CMAS N-acylneuraminate cytidylyltransferase in Homo sapiens [Q8NFW8] (entries 1 to 236 of 946)

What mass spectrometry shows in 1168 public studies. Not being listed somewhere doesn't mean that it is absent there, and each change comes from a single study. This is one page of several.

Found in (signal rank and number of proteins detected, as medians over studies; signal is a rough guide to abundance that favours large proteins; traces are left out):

- SU.86.86 cells — no. 260 of 7900 (1 study)
- prostate cancer organoids — no. 370 of 7100 (1 study)
- mammary xenograft tumor (Homo sapiens with Mus musculus) — no. 430 of 8100 (1 study)
- anterior lens capsule — no. 380 of 5500 (1 study)
- neurons — no. 420 of 5800 (1 study)
- pancreatic neuroendocrine neoplasm — no. 520 of 7000 (1 study)
- placental villi (Homo sapiens with Zika virus) — no. 370 of 3200 (1 study)
- intestinal organoid monolayers (Homo sapiens with microbial community) — no. 520 of 6300 (1 study)
- dentate gyrus — no. 460 of 4900 (1 study)
- iPSC-derived neural cells — no. 620 of 8300 (1 study)
- placenta barrier model — no. 590 of 7000 (1 study)
- TT cells — no. 660 of 8100 (1 study)
- articular chondrocytes — no. 630 of 7200 (1 study)
- iPSC-derived neuronal cells — no. 650 of 7600 (1 study)
- SW480 cells — no. 640 of 6700 (8 studies, middle half 590 to 1100)
- cartilage chondrocytes — no. 450 of 3100 (1 study)
- THP-1 macrophages (Homo sapiens with Vaccinia virus) — no. 690 of 7200 (1 study)
- prostate tumor orthograft (Homo sapiens with Mus musculus) — no. 440 of 3000 (1 study)
- chorionic villi — no. 280 of 1100 (2 studies, 230 to 330)
- midbrain organoids — no. 580 of 4400 (2 studies, 350 to 820)
- HEL cells — no. 660 of 5500 (1 study)
- MCF7 and T47D cells — no. 790 of 7400 (1 study)
- K029A cells — no. 750 of 6600 (1 study)
- iPSC-derived retinal pigment epithelium — no. 800 of 7600 (1 study)
- medulloblastoma tumor — no. 840 of 8300 (1 study)
- double-positive cells — no. 710 of 5800 (1 study)
- granulosa cells — no. 590 of 4000 (4 studies, 290 to 1000)
- KM12 cells — no. 700 of 5500 (2 studies, 430 to 960)
- low-grade serous ovarian carcinoma cell lines — no. 700 of 5500 (1 study)
- NT2-D1 cells — no. 670 of 4800 (1 study)
- KYSE-270 cells — no. 880 of 8300 (1 study)
- cortical organoids — no. 690 of 4900 (4 studies, 500 to 900)
- NCI-H838 cells — no. 560 of 3100 (1 study)
- MEG-01 cells — no. 850 of 7300 (2 studies, 270 to 1400)
- testis — no. 630 of 3900 (2 studies, 300 to 960)
- SeAx cells — no. 610 of 3500 (1 study)
- prostate — no. 720 of 4700 (2 studies, 630 to 810)
- COR-L24 cells — no. 990 of 8500 (1 study)
- NT2 cells — no. 840 of 6100 (2 studies, 540 to 1100)
- iPSC-derived dopaminergic neurons — no. 1000 of 8800 (1 study)
- gastric tumor tissue — no. 420 of 1500 (1 study)
- Calu-3 cells — no. 960 of 7400 (2 studies, 820 to 1100)
- colorectal cancer organoids — no. 890 of 6200 (3 studies, 630 to 1300)
- memory T cells — no. 840 of 5500 (1 study)
- nasal epithelium ALI culture (Homo sapiens with Severe acute respiratory syndrome coronavirus 2) — no. 750 of 4300 (1 study)
- CD4+CCR6+ T cells — no. 810 of 5000 (1 study)
- nasal epithelium ALI culture — no. 760 of 4300 (1 study)
- induced neurons — no. 900 of 5900 (5 studies, 550 to 990)
- induced hepatocytes — no. 900 of 5900 (1 study)
- LS180 cells — no. 1300 of 11000 (1 study)
- placenta — no. 560 of 2100 (2 studies, 290 to 830)
- pancreatic β-like cell spheroids — no. 600 of 2400 (1 study)
- retina — no. 800 of 4100 (2 studies, 490 to 1100)
- urothelial tumoroids — no. 770 of 3800 (1 study)
- LS1034 cells — no. 1100 of 7900 (1 study)
- medulloblastoma — no. 1100 of 7700 (2 studies, 810 to 1500)
- cortical neurons — no. 600 of 2200 (1 study)
- SW1463 cells — no. 1200 of 8600 (1 study)
- adrenal gland — no. 1000 of 6300 (3 studies, 880 to 1300)
- HCCLM3 cells — no. 1000 of 5800 (1 study)
- naive T cells — no. 970 of 5400 (1 study)
- glioblastoma cells — no. 1100 of 6400 (5 studies, 930 to 3100)
- skin mast cells — no. 730 of 2900 (1 study)
- hippocampal graft (Homo sapiens with Mus musculus) — no. 1200 of 7600 (1 study)
- KM12SM cells — no. 1100 of 6700 (1 study)
- 2102Ep cells — no. 790 of 3200 (1 study)
- synovial membrane — no. 1200 of 7000 (1 study)
- HaCaT cells (Homo sapiens with Human alphaherpesvirus 1) — no. 1100 of 5800 (1 study)
- colorectal adenoma — no. 1000 of 5200 (2 studies, 720 to 1300)
- bone marrow plasma cells — no. 990 of 4900 (2 studies, 980 to 1000)
- cortical plate — no. 720 of 2600 (1 study)
- luminal progenitor cells — no. 1100 of 5800 (1 study)
- CD4+ CAR-T cells — no. 1000 of 5100 (1 study)
- urinary bladder — no. 960 of 4600 (1 study)
- differentiated neurons — no. 810 of 3200 (1 study)
- EA.hy926 cells — no. 1300 of 7900 (2 studies, 1100 to 1500)
- pancreatic islets — no. 990 of 4700 (3 studies, 840 to 1500)
- BLM cells — no. 1300 of 7700 (1 study)
- diffuse intrinsic pontine glioma cells — no. 740 of 2600 (1 study)
- rectal cancer — no. 920 of 4000 (1 study)
- N/TERT-1 keratinocytes — no. 1200 of 6900 (1 study)
- metastatic pancreatic ductal adenocarcinoma tumor — no. 1200 of 7000 (1 study)
- tumor — no. 1200 of 6200 (1 study)
- intestinal epithelial cell monolayers — no. 1100 of 5500 (1 study)
- iPSC-derived cortical neurons — no. 1100 of 5500 (2 studies, 590 to 1600)
- urothelial cells (Homo sapiens with BK polyomavirus) — no. 1300 of 7500 (1 study)
- MFM223 and MDA-MB-231 cells — no. 1200 of 6900 (1 study)
- colon — no. 980 of 4300 (8 studies, middle half 810 to 1300)
- HPAC cells — no. 1200 of 6100 (1 study)
- acute myeloid leukemia cells — no. 990 of 4300 (1 study)
- HEL92.1.7 cells — no. 1200 of 5800 (1 study)
- jejunal enterocytes — no. 1200 of 6200 (1 study)
- regulatory T cells — no. 840 of 3100 (1 study)
- bronchial epithelial cells — no. 1000 of 4600 (2 studies, 840 to 1200)
- SCC-25 cells — no. 870 of 3300 (1 study)
- stem cell-derived cardiomyocyte aggregates — no. 960 of 4000 (1 study)
- paraganglioma — no. 900 of 3500 (1 study)
- Purkinje cells — no. 890 of 3400 (1 study)
- prefrontal cortex — no. 1100 of 5100 (2 studies, 1000 to 1200)
- THP-1 macrophages — no. 1100 of 4900 (7 studies, 770 to 1800)
- MRC-5 cells — no. 1200 of 5900 (1 study)
- pericytes — no. 1200 of 6500 (1 study)
- MRC-5 cells (Homo sapiens with Simian adenovirus Y25 with Severe acute respiratory syndrome coronavirus 2) — no. 1200 of 5900 (1 study)
- MKL-1 cells (Homo sapiens with Merkel cell polyomavirus) — no. 970 of 3900 (1 study)
- adipose tissue mast cells — no. 850 of 3000 (1 study)
- oral squamous cell carcinoma tissue — no. 640 of 1700 (1 study)
- urothelial cells — no. 1400 of 7500 (1 study)
- enteroids — no. 1200 of 6300 (1 study)
- KM12C cells — no. 1300 of 6800 (1 study)
- cervical squamous cell carcinoma cells — no. 1300 of 6300 (1 study)
- Caco-2 cells (Homo sapiens with Severe acute respiratory syndrome coronavirus 2) — no. 1100 of 5100 (4 studies, 860 to 1800)
- DKFZ-BT40 cells — no. 1200 of 5600 (1 study)
- HBLAK cells — no. 780 of 2400 (1 study)
- iPSC-derived neurons — no. 1300 of 6800 (6 studies, 710 to 2800)
- cerebellum — no. 990 of 3700 (4 studies, 780 to 1000)
- retinal pigment epithelium — no. 1400 of 7100 (1 study)
- kidney tubular epithelial cells — no. 1600 of 9200 (1 study)
- placental villi — no. 920 of 3200 (1 study)
- head and neck squamous cell carcinoma tumor — no. 1600 of 9200 (1 study)
- peripheral blood mononuclear cells — no. 1300 of 6100 (4 studies, 1100 to 2600)
- HSC-6 cells — no. 940 of 3200 (1 study)
- 451Lu cells — no. 1000 of 4000 (1 study)
- esophagus — no. 960 of 3400 (5 studies, 740 to 2100)
- NCI-H1568 cells — no. 1400 of 7200 (1 study)
- limbal epithelial stem cells — no. 1100 of 4100 (1 study)
- mesangial cells — no. 1400 of 6800 (1 study)
- liver metastasis — no. 1400 of 7000 (1 study)
- 293T cells — no. 1400 of 7600 (1 study)
- pancreatic tumor epithelium — no. 940 of 3200 (1 study)
- cerebral cortex — no. 1200 of 5500 (5 studies, 860 to 2000)
- myospheres — no. 830 of 2500 (1 study)
- ileum — no. 1000 of 3500 (1 study)
- conventional CD4+ T cells — no. 920 of 3000 (1 study)
- premotor cortex — no. 1000 of 3700 (1 study)
- 293T cells (Homo sapiens with Severe acute respiratory syndrome coronavirus 2) — no. 1500 of 7600 (1 study)
- primary hepatocytes — no. 1300 of 5400 (2 studies, 1200 to 1300)
- LPS141 cells — no. 1400 of 6600 (1 study)
- iPSC-derived cardioids — no. 1200 of 4600 (1 study)
- fibroblasts (Homo sapiens with Human betaherpesvirus 5) — no. 1400 of 6900 (1 study)
- bronchial epithelial cells (Homo sapiens with Severe acute respiratory syndrome coronavirus 2) — no. 1300 of 5400 (1 study)
- A549-hACE2 cells — no. 1400 of 6700 (1 study)
- Calu-3 cells (Homo sapiens with Severe acute respiratory syndrome coronavirus 2) — no. 1500 of 7400 (4 studies, 790 to 2100)
- H441 cells — no. 1500 of 7600 (3 studies, 1500 to 2500)
- MD55A3 cells — no. 1500 of 7700 (1 study)
- bronchial epithelial cells (Homo sapiens with Severe acute respiratory syndrome-related coronavirus) — no. 1300 of 5400 (1 study)
- SW620 cells — no. 1400 of 6500 (5 studies, 600 to 1800)
- SCaBER cells — no. 1300 of 5400 (1 study)
- chronic lymphocytic leukemia cells — no. 1100 of 3800 (3 studies, 890 to 1400)
- colon mucosa — no. 1100 of 3700 (4 studies, 980 to 1500)
- CD34+ hematopoietic stem/progenitor cells — no. 1500 of 7000 (1 study)
- WaGa cells (Homo sapiens with Merkel cell polyomavirus) — no. 1100 of 4200 (1 study)
- ovary — no. 1100 of 3600 (2 studies, 860 to 1300)
- pancreatic tumor — no. 1500 of 7600 (3 studies, 1300 to 1800)
- iPSC-derived midbrain dopaminergic neurons — no. 1400 of 6800 (2 studies, 1400 to 1500)
- pancreas — no. 1100 of 3600 (6 studies, 710 to 1200)
- air-liquid interface bronchial epithelial cultures (Homo sapiens with Rhinovirus C) — no. 770 of 1900 (1 study)
- osteosarcoma cells — no. 1500 of 7100 (1 study)
- liver — no. 1200 of 4700 (21 studies, middle half 1100 to 1400)
- HFFF2 cells (Homo sapiens with Human betaherpesvirus 5) — no. 1500 of 6800 (1 study)
- A549 cells (Homo sapiens with Simian adenovirus Y25 with Severe acute respiratory syndrome coronavirus 2) — no. 1400 of 6400 (1 study)
- cardiac endothelial cells — no. 1600 of 8400 (1 study)
- telencephalic organoids — no. 1400 of 5900 (1 study)
- CD8+ T cell clones — no. 950 of 2800 (1 study)
- SK-MEL-147 cells — no. 1600 of 8000 (1 study)
- NCI-H660 cells — no. 1700 of 9500 (1 study)
- Flp-In T-REx 293 cells — no. 1600 of 8300 (1 study)
- hepatic stellate cells — no. 1400 of 6400 (1 study)
- KCNR cells — no. 1700 of 8700 (1 study)
- A549-hACE2 cells (Homo sapiens with Severe acute respiratory syndrome coronavirus 2) — no. 1500 of 6700 (1 study)
- choroid plexus organoids — no. 1400 of 6300 (1 study)
- BT-20 cells — no. 1700 of 8100 (1 study)
- SNU-C5 cells (Homo sapiens with Escherichia coli) — no. 1800 of 9100 (1 study)
- AML cells — no. 1400 of 5400 (2 studies, 1200 to 1500)
- cultured cancer cells — no. 1700 of 8300 (1 study)
- pluripotent stem cell-derived neurons — no. 1200 of 4100 (1 study)
- coronary artery smooth muscle cells — no. 1200 of 4000 (1 study)
- exocrine pancreas — no. 1400 of 5800 (2 studies, 1200 to 1600)
- PeTa cells — no. 1100 of 3700 (1 study)
- WM239A cells — no. 1600 of 7200 (1 study)
- GP2d cells — no. 1500 of 6200 (1 study)
- peripheral blood leukemia cells — no. 1400 of 5600 (3 studies, 1400 to 1700)
- cerebral organoids — no. 1400 of 5700 (8 studies, middle half 1000 to 1800)
- olfactory mucosa — no. 1100 of 3300 (1 study)
- KMS-34 cells — no. 1300 of 4700 (1 study)
- BT40 cells — no. 1300 of 4600 (1 study)
- Merkel cell carcinoma xenograft tumor (Homo sapiens with Mus musculus) — no. 1900 of 11000 (1 study)
- B cells — no. 1000 of 2900 (3 studies, 860 to 1200)
- thoracic aorta — no. 1600 of 6800 (1 study)
- peripheral blood AML blasts — no. 1400 of 5500 (1 study)
- middle temporal gyrus — no. 1100 of 3200 (1 study)
- H460 cells — no. 1300 of 4800 (2 studies, 720 to 1900)
- 1321N1 cells — no. 2000 of 11000 (1 study)
- skin tumor — no. 1500 of 6500 (1 study)
- Ewing sarcoma xenograft tumors (Homo sapiens with Mus musculus) — no. 1400 of 5600 (1 study)
- K562 cells — no. 1500 of 6000 (22 studies, middle half 1300 to 1800)
- blood outgrowth endothelial cells — no. 1800 of 8300 (1 study)
- lung endothelial cells — no. 1800 of 8500 (1 study)
- SK-MEL-28 cells — no. 1600 of 7000 (2 studies, 1600 to 1700)
- pleura — no. 1400 of 5500 (1 study)
- embryonic stem cells — no. 1600 of 7100 (6 studies, 1300 to 2100)
- breast — no. 1600 of 6600 (2 studies, 790 to 2300)
- MDA-MB-435 cells — no. 870 of 2000 (1 study)
- TIG-3 cells — no. 1600 of 6700 (1 study)
- skin organoid epidermis — no. 1600 of 7100 (1 study)
- CD3+ T cells — no. 1100 of 3100 (1 study)
- neural progenitor cells — no. 1700 of 7300 (3 studies, 1200 to 2600)
- A549 cells (Homo sapiens with Influenza A virus) — no. 1700 of 7100 (4 studies, 1300 to 2100)
- hTERT RPE-1 cells — no. 1700 of 7100 (3 studies, 1200 to 2100)
- iris — no. 1000 of 2800 (1 study)
- UM-UC-3 cells — no. 1400 of 5200 (1 study)
- NB1 cells — no. 1800 of 8300 (2 studies, 1500 to 2100)
- SNU-C5 cells — no. 1800 of 8000 (1 study)
- colon goblet cells — no. 1600 of 6800 (1 study)
- THP-1 cells (Homo sapiens with Mycobacterium marinum) — no. 1100 of 3100 (1 study)
- organotypic epidermis — no. 1600 of 6700 (1 study)
- SW1990 cells — no. 1700 of 7000 (1 study)
- iPSC-derived cardiomyocytes — no. 1600 of 6000 (7 studies, 990 to 2200)
- sensorimotor cortex — no. 1200 of 3200 (1 study)
- Ewing sarcoma cells — no. 1800 of 7300 (1 study)
- hepatocytes — no. 1200 of 3500 (7 studies, 950 to 1400)
- NCI-H292 cells — no. 1600 of 6000 (1 study)
- SiHa cells (Homo sapiens with Human papillomavirus type 16) — no. 1300 of 3900 (1 study)
- cultured breast cell line — no. 1700 of 6900 (1 study)
- urothelial tumor cells — no. 1300 of 3700 (1 study)
- temporal cortex — no. 1400 of 4800 (2 studies, 1300 to 1600)
- giant cell tumor of bone cells — no. 1700 of 7000 (1 study)
- HFFF-TERT fibroblasts (Homo sapiens with Human betaherpesvirus 5) — no. 1800 of 7800 (1 study)
- liver endothelial cells — no. 1900 of 8400 (1 study)
- Caco-2 cells — no. 1500 of 4900 (6 studies, 840 to 2300)
- KM12L4a cells — no. 1600 of 5600 (1 study)
- melanoma — no. 1800 of 7300 (3 studies, 1200 to 1900)
- CD8+ T cells — no. 1000 of 2400 (2 studies)
- kidney endothelial cells — no. 1900 of 8500 (1 study)
- CD4+ T cells — no. 1800 of 7700 (3 studies, 930 to 1900)
- DLD-1 cells — no. 1300 of 3800 (9 studies, middle half 1200 to 1600)
- OKF6/TERT1 cells — no. 1400 of 4100 (1 study)